Title: prfC, Peptide chain release factor 3, Streptococcus pneumoniae

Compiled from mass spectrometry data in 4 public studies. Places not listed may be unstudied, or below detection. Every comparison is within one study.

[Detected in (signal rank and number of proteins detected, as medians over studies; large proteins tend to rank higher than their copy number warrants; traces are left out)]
cultured cells; rank 280 of 1100 (4 studies, 140 to 300)

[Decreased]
cultures of Streptococcus pneumoniae strain 180-15; RPMI with glucose vs serum: 2.4x (n=6)
cultures of Streptococcus pneumoniae strain 180-15; RPMI with galactose vs serum: 1.9x (n=6)
cultures of Streptococcus pneumoniae strain 4559; RPMI with galactose vs serum: 1.5x (n=6)